Title: Mus musculus Actr10 – Actin-related protein 10 [Q9QZB7]

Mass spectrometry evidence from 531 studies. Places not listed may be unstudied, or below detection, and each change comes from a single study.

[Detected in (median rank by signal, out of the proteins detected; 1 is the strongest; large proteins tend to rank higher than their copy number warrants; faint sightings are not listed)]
* urine: rank 460 of 2000 (1 study)
* primary neurons: rank 1000 of 9200 (1 study)
* mini-oocytes: rank 930 of 6000 (1 study)
* bone marrow-derived dendritic cells: rank 790 of 3200 (1 study)
* prefrontal cortex: rank 1100 of 5600 (4 studies, 690 to 1800)
* cortical neurons (Mus musculus with West Nile virus): rank 1100 of 4800 (1 study)
* thalamus: rank 1500 of 8800 (1 study)
* circle of Willis: rank 990 of 4000 (1 study)
* peripheral nerve: rank 860 of 2900 (1 study)
* embryo head: rank 1400 of 7400 (1 study)
* lens fiber cells: rank 810 of 2300 (1 study)
* cortical cultures: rank 1100 of 4200 (1 study)
* tenocytes: rank 1400 of 6200 (1 study)
* round spermatids: rank 1400 of 6100 (2 studies)
* cortical neurons: rank 1300 of 5200 (8 studies, middle half 1100 to 1700)
* cortical cultures (Mus musculus with Human alphaherpesvirus 1): rank 1200 of 4100 (1 study)
* hippocampal neurons: rank 1600 of 7300 (2 studies, 1400 to 1900)
* cerebral cortex: rank 1400 of 5600 (12 studies, middle half 1400 to 1700)
* dorsal root ganglion: rank 1700 of 7900 (3 studies, 780 to 2100)
* corpus callosum: rank 1400 of 5100 (2 studies, 1200 to 1600)
* lens: rank 1100 of 3100 (2 studies, 940 to 1300)
* dentate gyrus: rank 1200 of 3800 (2 studies, 1200 to 1300)
* iKras PDAC cells: rank 1400 of 5100 (1 study)
* kidney glomerulus: rank 1900 of 8800 (1 study)
* hypothalamus: rank 1600 of 6000 (7 studies, 1300 to 2500)
* neural retina: rank 1600 of 6200 (2 studies, 1300 to 1900)
* frontal cortex: rank 1600 of 5400 (2 studies, 960 to 2200)
* calvarial osteoblasts: rank 1500 of 4800 (1 study)
* ML-1 cells: rank 1800 of 7000 (1 study)
* E0771 cells: rank 1700 of 6000 (1 study)
* nucleus accumbens: rank 1300 of 3600 (2 studies, 1200 to 1500)
* brain: rank 1600 of 5400 (39 studies, middle half 1400 to 2000)
* pancreatic cancer cells: rank 1900 of 7100 (1 study)
* neocortex: rank 1600 of 5100 (1 study)
* lung fibroblasts: rank 1900 of 7100 (1 study)
* striatum: rank 1700 of 5700 (7 studies, 1200 to 2300)
* GT1-7 cells: rank 1400 of 3700 (1 study)
* midbrain: rank 1600 of 5100 (1 study)
* forebrain: rank 2000 of 7600 (1 study)
* cerebellum: rank 1700 of 5500 (9 studies, middle half 1500 to 1800)
* sciatic nerve: rank 1700 of 5500 (6 studies, 800 to 2500)
* olfactory bulb: rank 1400 of 3600 (3 studies, 1100 to 1500)
* skin fibroblasts: rank 1700 of 5400 (1 study)
* jejunum: rank 2100 of 7600 (2 studies, 1900 to 2300)
* thoracic aorta: rank 2200 of 7900 (1 study)
* hippocampus: rank 1600 of 4400 (39 studies, middle half 1400 to 2000)
* pericytes: rank 1700 of 5000 (1 study)
* mast cells: rank 2000 of 6600 (1 study)
* ventral tegmental area: rank 1400 of 3200 (1 study)
* spinal cord macrophages: rank 2300 of 8400 (1 study)
* neuroblastoma tumor: rank 2300 of 8200 (2 studies, 1800 to 2700)
* tendon: rank 1500 of 3600 (1 study)
* paw skin: rank 2100 of 6900 (2 studies, 1800 to 2300)
* γδT17 cells: rank 2000 of 6100 (1 study)
* KPK cells: rank 1500 of 3700 (1 study)
* liver sinusoidal endothelial cells: rank 2100 of 6500 (1 study)
* full-grown oocytes: rank 1600 of 3800 (2 studies, 1000 to 2100)
* podocytes: rank 1900 of 5500 (2 studies, 1700 to 2100)
* bone marrow-derived macrophages: rank 2000 of 6200 (8 studies, middle half 1900 to 2400)
* embryonic cerebral cortex: rank 2000 of 6200 (2 studies, 1600 to 2400)
* kidney tubules: rank 2000 of 6100 (2 studies)
* liver endothelial cells: rank 1700 of 4100 (1 study)
* pancreatic cancer organoids: rank 1900 of 5100 (1 study)
* B16 cells: rank 2000 of 5600 (1 study)
* bEnd.3 cells: rank 1900 of 5300 (2 studies, 1900 to 2000)
* cultured microglia: rank 2200 of 7000 (1 study)
* posterior presomitic mesoderm: rank 2300 of 7400 (1 study)
* anterior presomitic mesoderm: rank 2300 of 7500 (1 study)
* glomeruli: rank 2600 of 9700 (1 study)
* somites: rank 2300 of 7500 (1 study)
* testis: rank 2200 of 6600 (6 studies, 1500 to 3300)
* retina: rank 1800 of 4500 (12 studies, middle half 1500 to 2000)
* CLU177 cells: rank 1800 of 4100 (1 study)
* B cells: rank 2300 of 6800 (2 studies, 1800 to 2700)
* Neuro-2a cells: rank 2300 of 6900 (3 studies, 2200 to 2700)
* cardiomyocytes: rank 2100 of 5800 (2 studies, 1900 to 2400)
* B16-F10 cells: rank 2400 of 7400 (1 study)
* proximal colon: rank 2200 of 5900 (1 study)
* mixed forebrain culture: rank 1600 of 3300 (1 study)
* pancreatic islets: rank 2400 of 7200 (4 studies, 1400 to 3300)
* distal colon: rank 2200 of 6000 (1 study)
* pancreas: rank 2500 of 7400 (2 studies, 2400 to 2500)
* nucleus pulposus: rank 1900 of 4300 (1 study)
* lymph node fibroblastic reticular cells: rank 1500 of 2800 (1 study)
* primary myoblasts: rank 2200 of 6000 (1 study)
* brain endothelial cells: rank 1900 of 4300 (5 studies, 1400 to 3000)
* spinal cord: rank 1700 of 3300 (5 studies, 1300 to 2000)
* lung: rank 2300 of 6000 (16 studies, middle half 1900 to 2600)
* mesangial cells: rank 1700 of 3500 (1 study)
* Hoxb8-derived macrophages: rank 2100 of 5100 (2 studies, 1700 to 2500)
* heart left ventricle: rank 2000 of 4600 (4 studies, 1500 to 2400)
* brainstem: rank 2100 of 5000 (2 studies, 1700 to 2500)
* embryonic fibroblasts: rank 2300 of 6400 (19 studies, middle half 2000 to 2500)
* glomerular endothelial cells: rank 1900 of 4000 (1 study)
* muscle: rank 1800 of 3500 (1 study)
* medial prefrontal cortex: rank 1400 of 2400 (1 study)
* alveolar macrophages: rank 1900 of 4000 (1 study)
* cultured hippocampal neurons: rank 2000 of 4400 (1 study)
* skeletal muscle: rank 1800 of 3800 (9 studies, middle half 1600 to 2400)
* cortico-hippocampal neurons: rank 1800 of 3800 (1 study)
* liver-recruited macrophages: rank 2000 of 4600 (1 study)
* blood progenitor cells: rank 2700 of 8300 (1 study)
* CD8+ T cells: rank 2500 of 6700 (11 studies, middle half 2200 to 3000)
* peritoneal mast cells: rank 2100 of 4700 (1 study)
* astrocytes: rank 2400 of 6200 (1 study)
* AML12 cells: rank 2300 of 5800 (2 studies, 2100 to 2500)
* C2C12 cells: rank 2400 of 6100 (2 studies, 2000 to 2800)
* left ventricle: rank 2200 of 4800 (5 studies, 1200 to 2700)
* stomach: rank 2700 of 7700 (3 studies, 2600 to 2900)
* right ventricle: rank 2200 of 4900 (3 studies, 1200 to 2500)
* ileum: rank 2500 of 6100 (1 study)
* NSC-34 cells: rank 2500 of 6300 (1 study)
* left atrium: rank 2300 of 5300 (2 studies, 2000 to 2600)
* activated splenocytes: rank 2200 of 5000 (1 study)
* immortalized macrophages: rank 2200 of 4900 (1 study)
* naive CD4+ T cells: rank 2000 of 3800 (1 study)
* intestine: rank 2800 of 7600 (3 studies, 2200 to 4900)
* bone marrow neutrophils: rank 2000 of 3800 (2 studies, 1800 to 2200)
* reticulocytes: rank 1600 of 2500 (1 study)
* brown adipose tissue: rank 2300 of 5300 (6 studies, 2200 to 3000)
* right atrium: rank 2400 of 5500 (2 studies, 2300 to 2400)
* gonadal white adipocytes: rank 2800 of 7600 (1 study)
* IMG microglial cells: rank 2800 of 7700 (2 studies, 2600 to 3100)
* macrophages: rank 2400 of 5500 (2 studies, 2000 to 2800)
* colon: rank 2300 of 4800 (7 studies, 1900 to 3900)
* heart: rank 2200 of 4700 (19 studies, middle half 1700 to 2600)
* cecum: rank 2100 of 4200 (1 study)
* large intestine: rank 2800 of 7300 (1 study)
* epididymal white adipose tissue: rank 2400 of 5500 (4 studies, 1200 to 2800)
* fibroblasts: rank 2600 of 6400 (2 studies, 2200 to 3100)
* KP-1 cells: rank 2000 of 3600 (1 study)
* forebrain excitatory neurons: rank 2300 of 4700 (1 study)
* aorta: rank 2300 of 4600 (2 studies, 1700 to 2800)
* visceral adipose tissue: rank 3100 of 8700 (1 study)
* spinal cord neural stem cells: rank 2500 of 5400 (1 study)
* subcutaneous adipose tissue: rank 3100 of 8700 (1 study)
* MutuDC cells: rank 2700 of 6400 (1 study)
* mammary tumor cells: rank 1800 of 2700 (1 study)
* NCU10K cells: rank 2000 of 3600 (1 study)
* Paneth cells: rank 2300 of 4600 (1 study)
* pluripotent stem cells: rank 2800 of 7000 (1 study)
* gastric epithelial cells: rank 2300 of 4400 (1 study)
* oocytes: rank 2400 of 4700 (2 studies, 2300 to 2400)
* neural progenitor cells: rank 2300 of 4600 (2 studies, 1500 to 3200)
* gonadal adipose tissue: rank 2800 of 6400 (1 study)
* C2C12 myotubes: rank 2100 of 3800 (3 studies, 2000 to 3000)
* preosteoclasts: rank 2600 of 5600 (1 study)
* Paneth cells (Mus musculus with Salmonella enterica): rank 2300 of 4600 (1 study)
* kidney: rank 2600 of 5800 (20 studies, middle half 2200 to 3100)
* spleen: rank 3000 of 7500 (9 studies, middle half 2900 to 3300)
* mIMCD-3 cells: rank 2500 of 5100 (2 studies, 2400 to 2500)
* 1-cell embryo: rank 1700 of 2500 (1 study)
* diaphragm: rank 2700 of 6100 (1 study)
* cortex: rank 2600 of 5400 (2 studies, 1300 to 3800)
* lung neutrophils: rank 2200 of 4000 (2 studies, 2100 to 2300)
* muscle stem cells: rank 2700 of 5900 (2 studies, 2600 to 2700)
* 3T3-L1 adipocytes: rank 1900 of 3000 (1 study)
* cortical astrocytes: rank 2800 of 6500 (1 study)
* spermatogonia: rank 3000 of 7300 (1 study)
* spermatocytes: rank 2900 of 7000 (1 study)
* microglia: rank 2900 of 6700 (6 studies, 2200 to 4000)
* quadriceps muscle: rank 2300 of 4200 (2 studies, 1500 to 3100)
* lymph node T cells: rank 3000 of 7000 (1 study)
* cancer-associated fibroblasts: rank 2700 of 5500 (1 study)
* bone marrow: rank 3100 of 7600 (2 studies, 2600 to 3600)
* glomerulus: rank 2600 of 5100 (4 studies, 1800 to 3200)
* LLC cells: rank 2700 of 5500 (1 study)
* Th2 cells: rank 3100 of 7200 (2 studies, 2800 to 3300)
* thymus: rank 3200 of 7900 (2 studies, 3100 to 3400)
* CD4+ T cells: rank 3100 of 7100 (7 studies, 2300 to 3200)
* NIH-3T3 cells: rank 2600 of 4900 (7 studies, 1900 to 4000)
* spleen B cells: rank 2800 of 5900 (2 studies, 2400 to 3200)
* Hepa 1-6 cells: rank 2900 of 6100 (2 studies, 2600 to 3200)
* T-cell blasts: rank 2400 of 4100 (1 study)
* activated B cells: rank 3300 of 7800 (2 studies, 2700 to 3900)
* cardiac outflow tract: rank 2900 of 6200 (1 study)
* lung tumor: rank 2800 of 5500 (1 study)
* soleus muscle: rank 2600 of 4900 (4 studies, 1700 to 2800)
* colon epithelial cells: rank 2800 of 5800 (4 studies, 2400 to 3400)
* small intestine: rank 2900 of 6000 (2 studies, 2100 to 3700)
* cytotoxic T cells: rank 3100 of 6600 (5 studies, 2700 to 3300)
* subcutaneous white adipose tissue: rank 3000 of 6100 (3 studies)
* hepatocytes: rank 3200 of 7100 (2 studies, 2000 to 4500)
* RAW264.7 cells: rank 2800 of 5300 (3 studies, 2700 to 3500)
* gastrocnemius muscle: rank 2500 of 4100 (3 studies, 1800 to 3000)
* small cell lung cancer cells: rank 2900 of 5700 (1 study)
* LM3 cells: rank 2900 of 5800 (1 study)
* peritoneal exudate cells: rank 2700 of 4700 (1 study)
* hepatoma cells: rank 3600 of 8600 (1 study)
* Pfa1 cells: rank 2500 of 4100 (1 study)
* Ba/F3 cells: rank 2900 of 5300 (2 studies, 2600 to 3200)
* bone marrow inflammatory monocytes: rank 3200 of 6700 (1 study)
* intestinal epithelial cells: rank 3400 of 7300 (1 study)
* reprogrammed hepatocytes: rank 2500 of 3800 (1 study)
* immortalized bone marrow-derived macrophages: rank 2600 of 4400 (5 studies, 1500 to 3900)
* AML cells: rank 3000 of 5600 (1 study)
* spinal cord stem cell cultures: rank 2800 of 4900 (1 study)
* embryonic stem cells: rank 3100 of 5900 (14 studies, middle half 2600 to 3500)
* leukemia stem cells: rank 3200 of 6100 (2 studies, 2000 to 4400)
* BV-2 cells: rank 3500 of 7100 (2 studies, 3200 to 3800)
* submandibular gland: rank 2600 of 3900 (1 study)
* adipose tissue: rank 3400 of 6500 (1 study)
* retinal progenitor cells: rank 2900 of 4700 (1 study)
* sublingual gland: rank 2600 of 3900 (1 study)
* liver: rank 3300 of 6000 (37 studies, middle half 2800 to 3700)
* natural killer cells: rank 2900 of 4600 (2 studies, 2700 to 3200)
* activated CD4+ T cells: rank 3000 of 4600 (2 studies, 2600 to 3300)
* peritoneal macrophages: rank 3600 of 6800 (1 study)
* N9 microglia: rank 3500 of 6300 (1 study)
* T cells: rank 3600 of 6800 (2 studies, 3200 to 4100)
* cortical GFP-negative cells: rank 3000 of 4700 (1 study)
* lung adenocarcinoma cells: rank 3300 of 5500 (1 study)
* gastruloids: rank 3300 of 5500 (1 study)
* embryo: rank 3400 of 5400 (2 studies, 3300 to 3500)
* marginal zone B cells: rank 3200 of 4900 (1 study)
* splenic marginal zone B cells: rank 3200 of 4900 (1 study)
* head: rank 3500 of 5800 (1 study)
* ovary: rank 3900 of 6900 (2 studies, 3100 to 4600)
* MH22a cells: rank 3700 of 6300 (1 study)
* naive CD8+ T cells: rank 3200 of 4700 (2 studies, 2900 to 3600)
* MEF cells: rank 3500 of 5100 (1 study)
* MIN6 cells: rank 3700 of 5600 (2 studies, 1800 to 5700)
* splenic red pulp macrophages: rank 4000 of 6400 (1 study)
* colon epithelium (Mus musculus with Citrobacter rodentium): rank 4000 of 6300 (1 study)
* blood myeloid cells: rank 3900 of 6000 (1 study)
* hematopoietic progenitor cells: rank 4300 of 6600 (1 study)
* mammary xenograft tumor (Homo sapiens with Mus musculus): rank 4800 of 8100 (1 study)
* hippocampal graft (Homo sapiens with Mus musculus): rank 5100 of 7600 (1 study)

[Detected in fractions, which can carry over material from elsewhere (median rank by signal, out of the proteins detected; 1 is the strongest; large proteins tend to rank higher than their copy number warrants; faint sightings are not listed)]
* cortical neuron neurites, neurites: rank 560 of 4500 (1 study)
* neocortex, 80S ribosomes: rank 410 of 2200 (1 study)
* cortical neuron soma, soma: rank 860 of 5800 (1 study)
* cerebral cortex, synaptoneurosomes: rank 1100 of 8600 (1 study)
* brain, membranes: rank 950 of 4100 (2 studies, 700 to 1200)
* brain microvessels, microvascular fragments: rank 1500 of 9100 (1 study)
* inferior colliculus, synaptosome-enriched P2 fraction: rank 1100 of 4700 (1 study)
* hippocampus, cytosol: rank 1500 of 7800 (1 study)
* spinal cord, insoluble fraction: rank 1100 of 3800 (1 study)
* brain, synaptoneurosomes: rank 1100 of 4300 (1 study)
* cerebral cortex, cytosol: rank 1600 of 8200 (1 study)
* cerebral cortex, synaptosomes: rank 1500 of 6400 (2 studies, 1400 to 1600)
* bone marrow neutrophils, neutrophil extracellular traps: rank 1400 of 4600 (1 study)
* hippocampus, synaptosomes: rank 1700 of 6400 (2 studies, 1400 to 2000)
* lung, nuclear extract: rank 2000 of 7400 (1 study)
* striatum, synaptosomes: rank 2300 of 7800 (1 study)

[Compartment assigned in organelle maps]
* actin cytoskeleton: kidney, liver, tibialis anterior muscle

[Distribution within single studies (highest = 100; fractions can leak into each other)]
* brain 100, kidney 41, liver 29
* cultured microglia 100, BV-2 cells 49, microglia 41
* brain 100, lung 83, small intestine 69, stomach 58, down to liver 25
* dorsal spinal cord 100, dorsal root ganglion 65, sciatic nerve 55, paw skin 43
* fractions of 4T1 cells: 2800 g pellet 100, large extracellular vesicles 91, blebbisomes 67, small extracellular vesicles 46, down to motile vesicles 9

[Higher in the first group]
* trametinib plus nintedanib (3 days) vs untreated, in secreted proteins in concentrated culture supernatant of mouse 9091 pancreatic cancer cells: 1.8x (n=3)
* Compound 27 Elovl1 inhibitor (7 days) vs vehicle, in membrane fraction of bone marrow cells from INR leukemic mice co-cultured with bone marrow endothelial cells: 1.8x (n=3)
* 120 h vs 0 h, in mouse embryonic stem cell-derived gastruloids: 1.6x (n=3)
* Bud23 knockout (Mck-Cre) vs Cre-negative littermate control, in hearts of 26-day-old Bud23 fl/fl mice: quantified only in Bud23 knockout (n=3)
* day 4 neutrophils vs day 0 progenitors, control cells, in neutrophils differentiated from mouse Hoxb8 cells for 4 days vs mouse Hoxb8 cell-derived progenitors, before differentiation: 1.6x (n=3)
* differentiated (Wnt inhibition, IWP-2) vs crypt-like (Wnt stimulation, CHIR99021), in mini-gut organoids grown in Matrigel from mouse Lgr5+ intestinal stem cells: 1.5x (n=3)
* hepatocyte-specific Atg7 knockout vs control, in cytoplasmic fraction of livers from 3-month-old C57BL/6 mice: 1.9x
* hepatocyte Atg7 knockout with p62 S351A vs control, in cytoplasmic fraction of livers from 3-month-old C57BL/6 mice: 2.1x
* Psmb7 knockout vs ROSA control knockout, both stimulated with LPS, in RAW264.7-Dox-Cas9 mouse macrophage cells with Cas9 induced by doxycycline: 1.8x (n=3)

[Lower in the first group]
* anti-CD40 + IL-4 (40 h) vs naive, in B cells purified from lymph nodes of adult C57BL/6 mice: 2x (n=3)
* anti-IgM (40 h) vs naive, in B cells purified from lymph nodes of adult C57BL/6 mice: 1.8x (n=3)
* anti-IgM + anti-CD40 (40 h) vs naive, in B cells purified from lymph nodes of adult C57BL/6 mice: 2x (n=3)
* anti-IgM + anti-CD40 + IL-4 (40 h) vs naive, in B cells purified from lymph nodes of adult C57BL/6 mice: 2x (n=3)
* anti-IgM + IL-4 (40 h) vs naive, in B cells purified from lymph nodes of adult C57BL/6 mice: 2.2x (n=3)
* wild-type C. rodentium-attached cells (6 dpi) vs uninfected, in EpCAM+ colonic epithelial cells sorted from distal colon of C57BL/6 mice: 1.3x (n=3)
* CRM12 C. rodentium-attached cells (6 dpi) vs uninfected, in EpCAM+ colonic epithelial cells sorted from distal colon of C57BL/6 mice: 1.3x (n=3)
* CYLD-deficient vs wild-type, day 4 of reprogramming, in mouse embryonic fibroblasts and early iPSC colonies during reprogramming with Yamanaka factors: 1.6x (n=3)
* LPS (6 h) vs untreated, in MARCKS knockout cells, in immortalized mouse macrophages with CRISPR MARCKS knockout: 1.6x (n=3)
* LPS (24 h) vs untreated, in MARCKS knockout cells, in immortalized mouse macrophages with CRISPR MARCKS knockout: 1.6x (n=3)
* wild-type Citrobacter rodentium infection vs uninfected, in intestinal epithelial cells isolated from the colon of mice: 1.3x (n=2)
* osmotic stress (sucrose 450 mosm/L, 24 h) vs control medium, both mock transfected, in mouse embryonic fibroblast (MEF) cells: 2.1x (n=5)
* valinomycin vs vehicle, in mouse NIH-3T3 fibroblasts: 1.9x (n=3)

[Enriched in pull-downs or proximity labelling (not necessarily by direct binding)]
* R3 peptide pull-down vs A3 control peptide pull-down, in pull-downs with biotinylated peptides from sciatic nerve axoplasm of mice: quantified only in R3 peptide (n=3)
* R4 peptide pull-down vs N4 control peptide pull-down, in pull-downs with biotinylated peptides from sciatic nerve axoplasm of mice: quantified only in R4 peptide (n=3)
* anti-PRDM9 antibody IP vs rabbit serum mock IP, in immunoprecipitates from nuclear extracts of mouse testis: quantified only in anti-PRDM9 IP (n=3)

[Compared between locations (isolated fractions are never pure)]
* MoVes vs small EVs, in extracellular vesicles from mouse 4T1 breast cancer cells: 4.6x lower (n=3)
* MoVes vs large EVs, in extracellular vesicles from mouse 4T1 breast cancer cells: 12x lower (n=3)
* brain capillary fraction vs whole brain lysate, in Mus musculus: 2.3x lower (n=4)
* isolated brain endothelial cells vs full brain tissue, in Mus musculus: 2.1x lower (n=4)
* cerebellum vs frontal cortex, in Mus musculus: 1.5x lower (n=8)
* dorsal spinal cord vs dorsal root ganglia, in Mus musculus: 1.6x higher (n=6)
* kidney vs brain, in Mus musculus: 2.5x lower (n=2)
* kidney vs brain, in Mus musculus: 1.4x lower (n=2)
* kidney vs liver, ZT4, in Mus musculus nuclear extract: 1.5x higher (n=3)
* kidney vs liver, ZT10, in Mus musculus nuclear extract: 2.3x higher (n=3)
* liver vs brain, in Mus musculus: 3.4x lower (n=2)
* liver vs brain, in Mus musculus: 1.7x lower (n=2)
* lung vs liver, ZT7, in Mus musculus nuclear extract: 3.4x higher (n=3)
* lung vs liver, ZT10, in Mus musculus nuclear extract: 2.9x higher (n=3)
* sorted mast cells vs total peritoneal exudate cells, in Mus musculus: 1.8x higher (n=6)
* outer nuclear layer vs photoreceptor segments, in control mice, in Mus musculus: 2.4x lower (n=6)
* exosomes vs parental cell lysate, in Mus musculus T-cell blasts: 1.9x higher (n=3)

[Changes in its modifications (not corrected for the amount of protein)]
* Y4 phosphorylation (Q9QZB7): TCR stimulation (120 s) vs unstimulated, in short-term expanded primary CD4+ T cells from mouse lymph nodes and spleen: 2.2x lower (n=3)